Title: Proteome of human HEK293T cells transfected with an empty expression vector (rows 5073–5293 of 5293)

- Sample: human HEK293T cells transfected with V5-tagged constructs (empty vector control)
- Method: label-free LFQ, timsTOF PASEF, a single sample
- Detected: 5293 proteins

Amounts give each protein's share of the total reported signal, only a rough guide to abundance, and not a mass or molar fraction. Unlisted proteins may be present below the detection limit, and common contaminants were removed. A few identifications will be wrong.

ARHGEF18: 9.8 ppm; PUS3: 9.8 ppm; KCNAB2: 9.8 ppm; PHACTR2: 9.7 ppm; OTUD5: 9.7 ppm; FADS1: 9.7 ppm; GALNT4: 9.7 ppm; UGGT2: 9.7 ppm; SLC25A14: 9.7 ppm; ZKSCAN4: 9.7 ppm; ZFYVE9: 9.7 ppm; CCDC77: 9.6 ppm; CLN3: 9.6 ppm; SMURF2: 9.6 ppm; RNF115: 9.6 ppm; USP25: 9.6 ppm; BUB1: 9.6 ppm; LIAS: 9.6 ppm; PTPRJ: 9.6 ppm; TMED9: 9.6 ppm; ADARB1: 9.5 ppm; SNX8: 9.5 ppm; ZBTB43: 9.5 ppm; ZNF335: 9.5 ppm; BRCA1: 9.5 ppm; ATXN3: 9.5 ppm; MED21: 9.5 ppm; NFX1: 9.4 ppm; SIRT5: 9.4 ppm.
CHSY1: 9.4 ppm; KDM5B: 9.4 ppm; GON4L: 9.4 ppm; COMMD10: 9.4 ppm; MIB1: 9.4 ppm; TAP2: 9.4 ppm; ADCK1: 9.4 ppm; CUL7: 9.3 ppm; TBC1D2B: 9.3 ppm; ARHGEF16: 9.3 ppm; ATRIP: 9.3 ppm; MSL3: 9.3 ppm; TRAPPC6B: 9.3 ppm; TMEM131: 9.2 ppm; PLCH1: 9.2 ppm; ERBB2: 9.2 ppm; ZBTB2: 9.1 ppm; ZNF689: 9.1 ppm; ELMO2: 9.1 ppm; CDIPT: 9.1 ppm; DNAJC16: 9.1 ppm; RAB39A: 9 ppm; FAM234B: 9 ppm; SPAST: 9 ppm; TNKS: 9 ppm; VPS54: 9 ppm; TAPT1: 9 ppm; DHRS11: 8.9 ppm; SEPTIN10: 8.9 ppm.
CAAP1: 8.9 ppm; ZNF292: 8.9 ppm; REL: 8.8 ppm; COL18A1: 8.8 ppm; SEC61G: 8.8 ppm; MAGI3: 8.8 ppm; ATP6V1D: 8.7 ppm; MED31: 8.7 ppm; PPP1R37: 8.7 ppm; NBEA: 8.7 ppm; CREB5: 8.7 ppm; FDX1: 8.7 ppm; RTF2: 8.7 ppm; UTP11: 8.6 ppm; ELF1: 8.6 ppm; DTD2: 8.6 ppm; CCDC9: 8.5 ppm; EOGT: 8.5 ppm; FBXL18: 8.5 ppm; ARHGAP21: 8.5 ppm; ZKSCAN1: 8.5 ppm; FHIT: 8.5 ppm; TERF1: 8.5 ppm; NFATC3: 8.5 ppm; TM2D3: 8.5 ppm; FMNL3: 8.4 ppm; MAPKAPK3: 8.3 ppm; ZNF48: 8.3 ppm; DNTTIP1: 8.3 ppm.
PLPP6: 8.3 ppm; AMY2A/AMY2B: 8.3 ppm; CCNYL1: 8.2 ppm; RECQL4: 8.2 ppm; CLMN: 8.1 ppm; AKAP11: 8.1 ppm; BCAR1: 8.1 ppm; TNRC6A: 8.1 ppm; TLE5: 8 ppm; KCTD15/KCTD1: 8 ppm; SNTA1: 8 ppm; EHBP1: 8 ppm; OGFOD3: 8 ppm; ZNF740: 8 ppm; ZNF655: 8 ppm; SMYD4: 7.9 ppm; TBC1D20: 7.9 ppm; CENPT: 7.9 ppm; KHDC4: 7.9 ppm; TRAF4: 7.9 ppm; RNF169: 7.9 ppm; IRF3: 7.9 ppm; WDR54: 7.8 ppm; PKNOX1: 7.8 ppm; KANK1: 7.8 ppm; SIRPB1/SIRPA: 7.7 ppm; ZBTB9: 7.7 ppm; MED26: 7.7 ppm; KANSL1: 7.6 ppm.
MAGED1: 7.6 ppm; CNTRL: 7.6 ppm; KDM5C: 7.6 ppm; DAPK3/DAPK2: 7.5 ppm; PLCB1: 7.5 ppm; GNPTAB: 7.4 ppm; ZNF385A: 7.3 ppm; TDRD7: 7.3 ppm; SH2D4A: 7.3 ppm; PIK3R2: 7.3 ppm; MON1B: 7.3 ppm; BAHD1: 7.3 ppm; GPC3/ERO1A: 7.2 ppm; GYG2: 7.2 ppm; CAMK4: 7.2 ppm; KIFC1: 7.2 ppm; PDE4DIP: 7.1 ppm; AFTPH: 7.1 ppm; MYBL2: 7.1 ppm; RALB: 7.1 ppm; TAF8: 7.1 ppm; CHM: 7 ppm; STRADA: 7 ppm; ANO10: 7 ppm; PHACTR4: 7 ppm; MAN2B2: 7 ppm; WNK2: 6.9 ppm; ASXL2: 6.9 ppm; AGO1: 6.8 ppm.
ARHGAP22: 6.8 ppm; ZNF518A: 6.8 ppm; POMT2: 6.8 ppm; ARHGEF40: 6.8 ppm; SNX30: 6.8 ppm; CALCOCO2: 6.7 ppm; E2F6: 6.7 ppm; DGKH: 6.7 ppm; TSC22D4: 6.6 ppm; CACHD1: 6.6 ppm; BAG4: 6.6 ppm; TICRR: 6.6 ppm; TTC17: 6.6 ppm; ZIC3: 6.6 ppm; AKAP10: 6.5 ppm; ING4: 6.3 ppm; ADGRL3: 6.3 ppm; PDF: 6.3 ppm; PCLAF: 6.3 ppm; PIGO: 6.3 ppm; MAPKAPK5: 6.2 ppm; TRIM9: 6.2 ppm; TRAF3: 6.2 ppm; EVI5L: 6.1 ppm; SNAPIN: 6.1 ppm; CLUAP1: 6 ppm; MEAF6: 5.9 ppm; CENPI: 5.9 ppm; PCGF2: 5.9 ppm.
USP33: 5.8 ppm; ARL13B: 5.8 ppm; MRPL55: 5.8 ppm; ERCC5: 5.8 ppm; ABR: 5.7 ppm; RFXANK: 5.7 ppm; TMEM120B: 5.7 ppm; JMJD1C: 5.7 ppm; SMARCAL1: 5.7 ppm; AMPH: 5.5 ppm; ZNF32: 5.4 ppm; BAD: 5.4 ppm; KBTBD7/KBTBD6: 5.3 ppm; PTDSS2: 5.1 ppm; ERG28: 5.1 ppm; TYSND1: 5.1 ppm; APOBEC3B: 5 ppm; ESCO2: 4.9 ppm; PEX12: 4.9 ppm; FBXO44: 4.7 ppm; GCA: 4.6 ppm; TIMM23B/TIMM23: 4.5 ppm; ADAM15: 4.5 ppm; ABCB8: 4.4 ppm; CASP10: 4.3 ppm; LAMA5: 4.3 ppm; ITPRID2: 4.3 ppm; PRKCZ: 4.2 ppm; KLHL15: 4.2 ppm.
CARMIL1: 4.1 ppm; ZNF280D: 4.1 ppm; WRAP73: 4 ppm; ZNF507: 4 ppm; DEPDC1: 3.9 ppm; TRNAU1AP: 3.9 ppm; TBC1D22B: 3.7 ppm; BRIP1: 3.7 ppm; ZBTB44: 3.5 ppm; POC5: 3.4 ppm; MEX3C/MEX3B: 3.4 ppm; SLC23A2: 3.2 ppm; GEN1: 3.2 ppm; ZBED5: 2.7 ppm; ADGRE5: 2.6 ppm; MLX: 2.2 ppm; ZNF7: 1.8 ppm; VANGL1: 1.7 ppm.